Proteins of the EDTA-soluble skeletal organic matrix of the stony coral Stylophora pistillata

Powdered, hypochlorite-cleaned skeleton of the reef-building coral Stylophora pistillata was reacted with the cross-linker BS3, which covalently links lysines that sit close together, and then decalcified in EDTA. The proteins released into solution were concentrated, digested with trypsin and identified by mass spectrometry. These skeleton-embedded proteins are secreted by the coral during biomineralization and include acid-rich proteins, carbonic anhydrases and adhesion proteins.

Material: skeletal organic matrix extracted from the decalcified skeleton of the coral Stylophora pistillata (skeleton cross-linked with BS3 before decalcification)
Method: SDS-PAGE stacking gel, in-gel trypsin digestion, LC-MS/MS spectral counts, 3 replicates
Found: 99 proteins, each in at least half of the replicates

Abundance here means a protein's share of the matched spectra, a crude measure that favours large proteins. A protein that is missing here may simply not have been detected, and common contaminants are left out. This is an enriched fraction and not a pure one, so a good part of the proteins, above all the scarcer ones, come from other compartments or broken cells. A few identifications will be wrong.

AWC38_SpisGene4534 (Uncharacterized protein): 25%; MALRD1 (MAM and LDL-receptor class A domain-containing protein 1): 6.4%; M1SUN7 (Alpha collagen-like protein): 4.6%; M1SUQ8 (Protocadherin fat-like protein): 4.5%; AWC38_SpisGene2954 (Vitellogenin): 4.4%; g11674 (Hemicentin-like protein): 2.6%; COL6A6 (Collagen alpha-6(VI) chain): 2.3%; M1TA62 (Thrombospondin-like protein): 2.1%.
M1TA67 (Sushi domain-containing protein): 1.9%; Fzd4 (Frizzled-4): 1.8%; AWC38_SpisGene3547 (Uncharacterized protein): 1.7%; M1SUP2 (Zona pellucida-like protein): 1.6%; C3 (C3/C5 convertase): 1.5%; AWC38_SpisGene5271 (UPF0577 protein KIAA1324-like): 1.5%; Otoa (Otoancorin): 1.5%; ADAM9 (Disintegrin and metalloproteinase domain-containing protein 9): 1.5%.
M1T225 (Laminin G domain-containing protein): 1.5%; M1TA87 (Cadherin-like protein): 1.5%; AWC38_SpisGene4292 (Uncharacterized protein): 1.2%; AWC38_SpisGene19252 (Uncharacterized protein): 1.2%; L7VWL0 (Protocadherin fat-like protein): 1.1%; CA16 (Alpha carbonic anhydrase 16): 1.1%; EPDR1 (Mammalian ependymin-related protein 1): 1.1%; Pnliprp1 (Inactive pancreatic lipase-related protein 1): 1%.
AWC38_SpisGene13927 (Uncharacterized protein): 1%; CLSTN2 (Calsyntenin-2): 1%; DNASE1L3 (Deoxyribonuclease gamma): 0.99%; Ca2 (Carbonic anhydrase 2): 0.96%; PKD1L1 (Polycystic kidney disease protein 1-like 1): 0.88%; SORL1 (Sortilin-related receptor): 0.86%; ds (Protein dachsous): 0.83%; AWC38_SpisGene21655 (Putative serine/threonine-protein kinase): 0.8%.
Scube1 (Signal peptide, CUB and EGF-like domain-containing protein 1): 0.73%; STAB2 (Stabilin-2): 0.68%; GLG1 (Golgi apparatus protein 1): 0.68%; AWC38_SpisGene12876 (Actin, cytoplasmic): 0.68%; AWC38_SpisGene1633 (CUB domain-containing protein): 0.62%; M1RYK5 (Transferrin-like domain-containing protein): 0.56%; Lrp1 (Prolow-density lipoprotein receptor-related protein 1): 0.55%, found in 2 of 3; M1SN50 (Neurexin-like protein): 0.45%.
GPR112 (Putative G-protein coupled receptor 112): 0.45%; AWC38_SpisGene21285 (Uncharacterized protein): 0.41%; CNTN1 (Contactin-1): 0.39%; PLXDC2 (Plexin domain-containing protein 2): 0.39%; M1TA72 (MAM and LDL-receptor class A domain-containing protein 1): 0.37%; MMP13 (Collagenase 3): 0.37%; Ubc (Polyubiquitin-C): 0.35%, found in 2 of 3; CD109 (CD109 antigen): 0.35%.
AWC38_SpisGene3395 (Uncharacterized protein): 0.35%; Mdga2 (MAM domain-containing glycosylphosphatidylinositol anchor protein 2): 0.34%; AWC38_SpisGene8915 (MACPF domain-containing protein): 0.31%, found in 2 of 3; AWC38_SpisGene11543 (Golgin subfamily A member 6-like protein 22): 0.3%; LRP8 (Low-density lipoprotein receptor-related protein 8): 0.3%; AWC38_SpisGene18357 (Uncharacterized protein): 0.3%; DPP4 (Dipeptidyl peptidase 4): 0.28%; M1RYL7 (Kielin-like protein): 0.28%.
Notch2 (Neurogenic locus notch-like protein 2): 0.28%; ANPEP (Aminopeptidase N): 0.26%, found in 2 of 3; NCAM2 (Neural cell adhesion molecule 2): 0.26%; M1T229 (Vitellogenin-like protein): 0.26%; CPAMD8 (C3 and PZP-like alpha-2-macroglobulin domain-containing protein 8): 0.23%; LanA (Laminin subunit alpha-1): 0.22%; H4DEKL (Histone H4): 0.21%, found in 2 of 3; AWC38_SpisGene6626 (Cystatin domain-containing protein): 0.2%.
Prss12 (Neurotrypsin): 0.19%; ptprf (Receptor-type tyrosine-protein phosphatase F): 0.19%; PTPRD (Receptor-type tyrosine-protein phosphatase delta): 0.19%, found in 2 of 3; AWC38_SpisGene19251 (Uncharacterized protein): 0.19%; Ttn (Titin): 0.19%; HEXB (beta-N-acetylhexosaminidase): 0.19%; PPIB (Peptidyl-prolyl cis-trans isomerase): 0.17%; AWC38_SpisGene20304 (Uncharacterized protein): 0.17%.
AWC38_SpisGene1692 (PC3-like endoprotease variant B): 0.17%; bysl (Bystin): 0.15%; AWC38_SpisGene8021 (Uncharacterized protein): 0.15%; GPC1 (Glypican-1): 0.15%, found in 2 of 3; BAI3 (Brain-specific angiogenesis inhibitor 3): 0.13%, found in 2 of 3; AWC38_SpisGene9194 (Glycosyltransferase STELLO1): 0.13%, found in 2 of 3; Tace (ADAM 17-like protease): 0.13%, found in 2 of 3; AWC38_SpisGene3394 (DUF885 domain-containing protein): 0.11%, found in 2 of 3.
Gpr125 (Putative G-protein coupled receptor 125): 0.11%, found in 2 of 3; AWC38_SpisGene21282 (Uncharacterized protein): 0.11%, found in 2 of 3; NRP1 (Neuropilin-1): 0.11%; AWC38_SpisGene18520 (PC3-like endoprotease variant B): 0.11%; MRC1 (Macrophage mannose receptor 1): 0.089%, found in 2 of 3; pam-a (Peptidyl-glycine alpha-amidating monooxygenase A): 0.087%, found in 2 of 3; PC6 (Proprotein convertase subtilisin/kexin type 5): 0.087%, found in 2 of 3; Hhipl2 (HHIP-like protein 2): 0.087%, found in 2 of 3.
Csmd3 (CUB and sushi domain-containing protein 3): 0.087%, found in 2 of 3; Nrp2 (Neuropilin-2): 0.085%; CTSZ (cathepsin X): 0.085%; FST (Follistatin): 0.085%; AWC38_SpisGene16937 (UPAR/Ly6 domain-containing protein): 0.084%, found in 2 of 3; M1SN46 (Vitellogenin-like protein): 0.066%, found in 2 of 3; MAN2B1 (Alpha-mannosidase): 0.066%, found in 2 of 3; 2 (Apolipophorin): 0.066%, found in 2 of 3.
Tmprss6 (C3/C5 convertase): 0.066%, found in 2 of 3; Ush2A (Usherin): 0.066%, found in 2 of 3; ADAMTS18 (A disintegrin and metalloproteinase with thrombospondin motifs 18): 0.065%, found in 2 of 3.

An uncharacterized coral protein ranks well above all others, followed by a MAM and LDL-receptor domain protein, an alpha collagen-like protein, a protocadherin fat-like protein and vitellogenin. Many of the other top proteins carry extracellular adhesion domains such as thrombospondin, sushi, laminin G and cadherin repeats, and carbonic anhydrases also appear. Because the skeleton was cross-linked before extraction, which proteins end up in this soluble fraction may differ from untreated skeleton.